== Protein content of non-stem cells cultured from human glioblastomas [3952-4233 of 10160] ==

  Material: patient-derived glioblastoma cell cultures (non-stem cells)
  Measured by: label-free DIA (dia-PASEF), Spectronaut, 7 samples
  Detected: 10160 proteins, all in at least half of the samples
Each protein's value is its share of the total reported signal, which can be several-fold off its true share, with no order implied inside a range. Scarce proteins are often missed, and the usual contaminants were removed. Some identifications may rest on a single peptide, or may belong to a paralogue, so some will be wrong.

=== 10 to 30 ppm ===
Gene name	Accession	Description
AACS	Q86V21	Acetoacetyl-CoA synthetase
AAMDC	Q9H7C9	Mth938 domain-containing protein
ABHD16A	O95870	Phosphatidylserine lipase ABHD16A
ACACB	O00763	Acetyl-CoA carboxylase 2
ACBD5	Q5T8D3	Acyl-CoA-binding domain-containing protein 5
ADAP2	Q9NPF8	Arf-GAP with dual PH domain-containing protein 2
ADI1	Q9BV57	Acireductone dioxygenase
AIFM2	Q9BRQ8	Ferroptosis suppressor protein 1
AKAP1	Q92667	A-kinase anchor protein 1, mitochondrial
ANKH	Q9HCJ1	Mineralization regulator ANKH
APIP	Q96GX9	Methylthioribulose-1-phosphate dehydratase
ARHGAP24	Q8N264	Rho GTPase-activating protein 24
ARHGEF18	Q6ZSZ5	Rho guanine nucleotide exchange factor 18
ARHGEF40	Q8TER5	Rho guanine nucleotide exchange factor 40
ARPIN	Q7Z6K5	Arpin
ATPAF2	Q8N5M1	ATP synthase mitochondrial F1 complex assembly factor 2
AVL9	Q8NBF6	Late secretory pathway protein AVL9 homolog
BBX	Q8WY36	HMG box transcription factor BBX
BCAS3	Q9H6U6	BCAS3 microtubule associated cell migration factor
BCAT2	O15382	Branched-chain-amino-acid aminotransferase, mitochondrial
BCS1L	Q9Y276	Mitochondrial chaperone BCS1
BET1	O15155	BET1 homolog
BRAP	Q7Z569	BRCA1-associated protein
BRCA2	P51587	Breast cancer type 2 susceptibility protein
BRWD1	Q9NSI6	Bromodomain and WD repeat-containing protein 1
BTAF1	O14981	TATA-binding protein-associated factor 172
BYSL	Q13895	Bystin
C15orf40	Q8WUR7	UPF0235 protein C15orf40
C1orf50	Q9BV19	Uncharacterized protein C1orf50
CA12	O43570	Carbonic anhydrase 12
CAMK2G	Q13555	Calcium/calmodulin-dependent protein kinase type II subunit gamma
CANT1	Q8WVQ1	Soluble calcium-activated nucleotidase 1
CASP6	P55212	Caspase-6
CC2D1B	Q5T0F9	Coiled-coil and C2 domain-containing protein 1B
CCDC170	Q8IYT3	Coiled-coil domain-containing protein 170
CD320	Q9NPF0	CD320 antigen
CDC27	P30260	Cell division cycle protein 27 homolog
CDC37L1	Q7L3B6	Hsp90 co-chaperone Cdc37-like 1
CDK11A	Q9UQ88	Cyclin-dependent kinase 11A
CDK4	P11802	Cyclin-dependent kinase 4
CEMIP2	Q9UHN6	Cell surface hyaluronidase CEMIP2
CFAP298	P57076	Cilia- and flagella-associated protein 298
CHCHD1	Q96BP2	Small ribosomal subunit protein mS37
CHERP	Q8IWX8	Calcium homeostasis endoplasmic reticulum protein
CIP2A	Q8TCG1	Protein CIP2A
CLCC1	Q96S66	Chloride channel CLIC-like protein 1
CLCN7	P51798	H(+)/Cl(-) exchange transporter 7
CLPP	Q16740	ATP-dependent Clp protease proteolytic subunit, mitochondrial
CMTR1	Q8N1G2	Cap-specific mRNA (nucleoside-2'-O-)-methyltransferase 1
CORO2B	Q9UQ03	Coronin-2B
CPEB2	Q7Z5Q1	Cytoplasmic polyadenylation element-binding protein 2
CREB3L2	Q70SY1	Cyclic AMP-responsive element-binding protein 3-like protein 2
CRELD2	Q6UXH1	Protein disulfide isomerase CRELD2
CRYL1	Q9Y2S2	Lambda-crystallin homolog
CSNK1G3	Q9Y6M4	Casein kinase I isoform gamma-3
CTH	P32929	Cystathionine gamma-lyase
CTSS	P25774	Cathepsin S
CWF19L2	Q2TBE0	CWF19-like protein 2
DAB2IP	Q5VWQ8	Disabled homolog 2-interacting protein
DAP	P51397	Death-associated protein 1
DDA1	Q9BW61	DET1- and DDB1-associated protein 1
DDI2	Q5TDH0	Protein DDI1 homolog 2
DDX20	Q9UHI6	Probable ATP-dependent RNA helicase DDX20
DDX41	Q9UJV9	Probable ATP-dependent RNA helicase DDX41
DENND2A	Q9ULE3	DENN domain-containing protein 2A
DHRS4	Q9BTZ2	Dehydrogenase/reductase SDR family member 4
DIAPH2	O60879	Protein diaphanous homolog 2
DMAC2L	Q99766	ATP synthase subunit s, mitochondrial
DNAJC5	Q9H3Z4	DnaJ homolog subfamily C member 5
DNAJC9	Q8WXX5	DnaJ homolog subfamily C member 9
DPAGT1	Q9H3H5	UDP-N-acetylglucosamine--dolichyl-phosphate N-acetylglucosaminephosphotransferase
DTD1	Q8TEA8	D-aminoacyl-tRNA deacylase 1
DYSF	O75923	Dysferlin
EHBP1L1	Q8N3D4	EH domain-binding protein 1-like protein 1
EHMT2	Q96KQ7	Histone-lysine N-methyltransferase EHMT2
ELAVL4	P26378	ELAV-like protein 4
EOGT	Q5NDL2	EGF domain-specific O-linked N-acetylglucosamine transferase
EPG5	Q9HCE0	Ectopic P granules protein 5 homolog
ERCC5	P28715	DNA excision repair protein ERCC-5
EXOG	Q9Y2C4	Nuclease EXOG, mitochondrial
EXOSC5	Q9NQT4	Exosome complex component RRP46
FAIM	Q9NVQ4	Fas apoptotic inhibitory molecule 1
FAM193B	Q96PV7	Protein FAM193B
FAM3C	Q92520	Protein FAM3C
FAT1	Q14517	Protocadherin Fat 1
FBLN5	Q9UBX5	Fibulin-5
FES	P07332	Tyrosine-protein kinase Fes/Fps
FIG4	Q92562	Polyphosphoinositide phosphatase
FKBP5	Q13451	Peptidyl-prolyl cis-trans isomerase FKBP5
FLCN	Q8NFG4	Folliculin
FRMD8	Q9BZ67	FERM domain-containing protein 8
GK	P32189	Glycerol kinase
GLUL	P15104	Glutamine synthetase
GNPAT	O15228	Dihydroxyacetone phosphate acyltransferase
GON7	Q9BXV9	EKC/KEOPS complex subunit GON7
GOPC	Q9HD26	Golgi-associated PDZ and coiled-coil motif-containing protein
GORASP1	Q9BQQ3	Golgi reassembly-stacking protein 1
GRAMD2B	Q96HH9	GRAM domain-containing protein 2B
GRSF1	Q12849	G-rich sequence factor 1
HACL1	Q9UJ83	2-hydroxyacyl-CoA lyase 1
HDAC2	Q92769	Histone deacetylase 2
HERC6	Q8IVU3	Probable E3 ubiquitin-protein ligase HERC6
HINT3	Q9NQE9	Adenosine 5'-monophosphoramidase HINT3
HIRA	P54198	Protein HIRA
HS2ST1	Q7LGA3	Heparan sulfate 2-O-sulfotransferase 1
HSPA12A	O43301	Heat shock 70 kDa protein 12A
IDH3B	O43837	Isocitrate dehydrogenase [NAD] subunit beta, mitochondrial
IFT20	Q8IY31	Intraflagellar transport protein 20 homolog
IGSF8	Q969P0	Immunoglobulin superfamily member 8
ITM2C	Q9NQX7	Integral membrane protein 2C
ITPR1	Q14643	Inositol 1,4,5-trisphosphate-gated calcium channel ITPR1
KANSL2	Q9H9L4	KAT8 regulatory NSL complex subunit 2
KIF13B	Q9NQT8	Kinesin-like protein KIF13B
LARP6	Q9BRS8	La-related protein 6
LBR	Q14739	Delta(14)-sterol reductase LBR
LEMD3	Q9Y2U8	Inner nuclear membrane protein Man1
LHFPL2	Q6ZUX7	LHFPL tetraspan subfamily member 2 protein
LIAS	O43766	Lipoyl synthase, mitochondrial
LMAN2L	Q9H0V9	VIP36-like protein
LMF1	Q96S06	Lipase maturation factor 1
LMTK2	Q8IWU2	Serine/threonine-protein kinase LMTK2
LPCAT3	Q6P1A2	Lysophospholipid acyltransferase 5
LRCH3	Q96II8	DISP complex protein LRCH3
M6PR	P20645	Cation-dependent mannose-6-phosphate receptor
MAP3K4	Q9Y6R4	Mitogen-activated protein kinase kinase kinase 4
MAP7D3	Q8IWC1	MAP7 domain-containing protein 3
MAPK8IP3	Q9UPT6	C-Jun-amino-terminal kinase-interacting protein 3
METTL1	Q9UBP6	tRNA (guanine-N(7)-)-methyltransferase
MMGT1	Q8N4V1	ER membrane protein complex subunit 5
MOB2	Q70IA6	MOB kinase activator 2
MPDZ	O75970	Multiple PDZ domain protein
MRPL27	Q9P0M9	Large ribosomal subunit protein bL27m
MRPL46	Q9H2W6	Large ribosomal subunit protein mL46
MRPS10	P82664	Small ribosomal subunit protein uS10m
MSMO1	Q15800	Methylsterol monooxygenase 1
MSRB3	Q8IXL7	Methionine-R-sulfoxide reductase B3
MTA1	Q13330	Metastasis-associated protein MTA1
MTMR10	Q9NXD2	Myotubularin-related protein 10
MTR	Q99707	Methionine synthase
MYL3	P08590	Myosin light chain 3
NAA38	Q9BRA0	N-alpha-acetyltransferase 38, NatC auxiliary subunit
NADSYN1	Q6IA69	Glutamine-dependent NAD(+) synthetase
NBN	O60934	Nibrin
NCOR1	O75376	Nuclear receptor corepressor 1
NDUFA2	O43678	NADH dehydrogenase [ubiquinone] 1 alpha subcomplex subunit 2
NDUFA6	P56556	NADH dehydrogenase [ubiquinone] 1 alpha subcomplex subunit 6
NDUFS6	O75380	NADH dehydrogenase [ubiquinone] iron-sulfur protein 6, mitochondrial
NEGR1	Q7Z3B1	Neuronal growth regulator 1
NFKB2	Q00653	Nuclear factor NF-kappa-B p100 subunit
NLGN4Y	Q8NFZ3	Neuroligin-4, Y-linked
NME3	Q13232	Nucleoside diphosphate kinase 3
NMT2	O60551	Glycylpeptide N-tetradecanoyltransferase 2
NOLC1	Q14978	Nucleolar and coiled-body phosphoprotein 1
NOP9	Q86U38	Nucleolar protein 9
NR2C2AP	Q86WQ0	Nuclear receptor 2C2-associated protein
NUP58	Q9BVL2	Nucleoporin p58/p45
OPA3	Q9H6K4	Optic atrophy 3 protein
OSBPL1A	Q9BXW6	Oxysterol-binding protein-related protein 1
OSBPL5	Q9H0X9	Oxysterol-binding protein-related protein 5
P2RX4	Q99571	P2X purinoceptor 4
PALS1	Q8N3R9	Protein PALS1
PARD3	Q8TEW0	Partitioning defective 3 homolog
PARG	Q86W56	Poly(ADP-ribose) glycohydrolase
PARN	O95453	Poly(A)-specific ribonuclease PARN
PCID2	Q5JVF3	PCI domain-containing protein 2
PCM1	Q15154	Pericentriolar material 1 protein
PCYOX1L	Q8NBM8	Prenylcysteine oxidase 1-like
PDE4DIP	Q5VU43	Myomegalin
PDP1	Q9P0J1	[Pyruvate dehydrogenase [acetyl-transferring]]-phosphatase 1, mitochondrial
PFKFB3	Q16875	6-phosphofructo-2-kinase/fructose-2,6-bisphosphatase 3
PGAM5	Q96HS1	Serine/threonine-protein phosphatase PGAM5, mitochondrial
PGM5	Q15124	Phosphoglucomutase-like protein 5
PGPEP1	Q9NXJ5	Pyroglutamyl-peptidase 1
PIK3CA	P42336	Phosphatidylinositol 4,5-bisphosphate 3-kinase catalytic subunit alpha isoform
PIK3R1	P27986	Phosphatidylinositol 3-kinase regulatory subunit alpha
PIP5K1C	O60331	Phosphatidylinositol 4-phosphate 5-kinase type-1 gamma
PIR	O00625	Pirin
PLEKHA5	Q9HAU0	Pleckstrin homology domain-containing family A member 5
PLEKHF1	Q96S99	Pleckstrin homology domain-containing family F member 1
PNPT1	Q8TCS8	Polyribonucleotide nucleotidyltransferase 1, mitochondrial
POLR3F	Q9H1D9	DNA-directed RNA polymerase III subunit RPC6
PPIL3	Q9H2H8	Peptidyl-prolyl cis-trans isomerase-like 3
PPP2R5B	Q15173	Serine/threonine-protein phosphatase 2A 56 kDa regulatory subunit beta isoform
PRRX1	P54821	Paired mesoderm homeobox protein 1
PRRX2	Q99811	Paired mesoderm homeobox protein 2
PRXL2C	Q7RTV5	Peroxiredoxin-like 2C
PTPRM	P28827	Receptor-type tyrosine-protein phosphatase mu
PURA	Q00577	Transcriptional activator protein Pur-alpha
QSOX2	Q6ZRP7	Sulfhydryl oxidase 2
RAB24	Q969Q5	Ras-related protein Rab-24
RAB3B	P20337	Ras-related protein Rab-3B
RAB4A	P20338	Ras-related protein Rab-4A
RAD21	O60216	Double-strand-break repair protein rad21 homolog
RALGAPB	Q86X10	Ral GTPase-activating protein subunit beta
RBBP7	Q16576	Histone-binding protein RBBP7
RBBP9	O75884	Serine hydrolase RBBP9
RBIS	Q8N0T1	Ribosomal biogenesis factor
RFC4	P35249	Replication factor C subunit 4
RFC5	P40937	Replication factor C subunit 5
RIPK2	O43353	Receptor-interacting serine/threonine-protein kinase 2
RNF40	O75150	E3 ubiquitin-protein ligase BRE1B
RPP25L	Q8N5L8	Ribonuclease P protein subunit p25-like protein
RPS29	P62273	Small ribosomal subunit protein uS14
RUFY2	Q8WXA3	RUN and FYVE domain-containing protein 2
SCOC	Q9UIL1	Short coiled-coil protein
SDHD	O14521	Succinate dehydrogenase [ubiquinone] cytochrome b small subunit, mitochondrial
SERPINF1	P36955	Pigment epithelium-derived factor
SH3RF1	Q7Z6J0	E3 ubiquitin-protein ligase SH3RF1
SHTN1	A0MZ66	Shootin-1
SIL1	Q9H173	Nucleotide exchange factor SIL1
SIPA1L1	O43166	Signal-induced proliferation-associated 1-like protein 1
SLC17A5	Q9NRA2	Sialin
SLC25A22	Q9H936	Mitochondrial glutamate carrier 1
SLC29A1	Q99808	Equilibrative nucleoside transporter 1
SLC35A2	P78381	UDP-galactose translocator
SLC35F6	Q8N357	Solute carrier family 35 member F6
SLC39A11	Q8N1S5	Zinc transporter ZIP11
SLC39A14	Q15043	Metal cation symporter ZIP14
SLC44A1	Q8WWI5	Choline transporter-like protein 1
SLC50A1	Q9BRV3	Sugar transporter SWEET1
SLC7A11	Q9UPY5	Cystine/glutamate transporter
SLMAP	Q14BN4	Sarcolemmal membrane-associated protein
SMAD4	Q13485	Mothers against decapentaplegic homolog 4
SMAP1	Q8IYB5	Stromal membrane-associated protein 1
SMARCC2	Q8TAQ2	SWI/SNF complex subunit SMARCC2
SMC2	O95347	Structural maintenance of chromosomes protein 2
SMC6	Q96SB8	Structural maintenance of chromosomes protein 6
SMIM20	Q8N5G0	Small integral membrane protein 20
SMNDC1	O75940	Survival of motor neuron-related-splicing factor 30
SMTN	P53814	Smoothelin
SNX33	Q8WV41	Sorting nexin-33
SPP2	Q13103	Secreted phosphoprotein 24
SRBD1	Q8N5C6	S1 RNA-binding domain-containing protein 1
SRGAP2	O75044	SLIT-ROBO Rho GTPase-activating protein 2
STARD13	Q9Y3M8	StAR-related lipid transfer protein 13
STARD7	Q9NQZ5	StAR-related lipid transfer protein 7, mitochondrial
STAT5B	P51692	Signal transducer and activator of transcription 5B
STC2	O76061	Stanniocalcin-2
STK10	O94804	Serine/threonine-protein kinase 10
STON2	Q8WXE9	Stonin-2
SUFU	Q9UMX1	Suppressor of fused homolog
SUPT6H	Q7KZ85	Transcription elongation factor SPT6
SYT11	Q9BT88	Synaptotagmin-11
TACO1	Q9BSH4	Translational activator of cytochrome c oxidase 1
TAOK2	Q9UL54	Serine/threonine-protein kinase TAO2
TBXAS1	P24557	Thromboxane-A synthase
TCEAL5	Q5H9L2	Transcription elongation factor A protein-like 5
TMED3	Q9Y3Q3	Transmembrane emp24 domain-containing protein 3
TMSB4X	P62328	Thymosin beta-4
TP53BP2	Q13625	Apoptosis-stimulating of p53 protein 2
TRAPPC11	Q7Z392	Trafficking protein particle complex subunit 11
TRAPPC2L	Q9UL33	Trafficking protein particle complex subunit 2-like protein
TRIM21	P19474	E3 ubiquitin-protein ligase TRIM21
TRIM22	Q8IYM9	E3 ubiquitin-protein ligase TRIM22
TRMT61A	Q96FX7	tRNA (adenine(58)-N(1))-methyltransferase catalytic subunit TRMT61A
TSC22D2	O75157	TSC22 domain family protein 2
TTC19	Q6DKK2	Tetratricopeptide repeat protein 19, mitochondrial
TTC27	Q6P3X3	Tetratricopeptide repeat protein 27
TTC39C	Q8N584	Tetratricopeptide repeat protein 39C
TXNL4A	P83876	Thioredoxin-like protein 4A
TYMS	P04818	Thymidylate synthase
UBE2D1	P51668	Ubiquitin-conjugating enzyme E2 D1
UBLCP1	Q8WVY7	Ubiquitin-like domain-containing CTD phosphatase 1
UBR3	Q6ZT12	E3 ubiquitin-protein ligase UBR3
UBXN7	O94888	UBX domain-containing protein 7
UNC119B	A6NIH7	Protein unc-119 homolog B
UPF2	Q9HAU5	Regulator of nonsense transcripts 2
UQCR10	Q9UDW1	Cytochrome b-c1 complex subunit 9
USP48	Q86UV5	Ubiquitin carboxyl-terminal hydrolase 48
WDR47	O94967	WD repeat-containing protein 47
WIPI2	Q9Y4P8	WD repeat domain phosphoinositide-interacting protein 2
XPO4	Q9C0E2	Exportin-4
XPO6	Q96QU8	Exportin-6
XYLT2	Q9H1B5	Xylosyltransferase 2
ZC3H18	Q86VM9	Zinc finger CCCH domain-containing protein 18
ZFPL1	O95159	Zinc finger protein-like 1
ZFR	Q96KR1	Zinc finger RNA-binding protein
ZFYVE26	Q68DK2	Zinc finger FYVE domain-containing protein 26
ZNF326	Q5BKZ1	DBIRD complex subunit ZNF326
ZNF462	Q96JM2	Zinc finger protein 462
ZNF512	Q96ME7	Zinc finger protein 512
ZNF638	Q14966	Zinc finger protein 638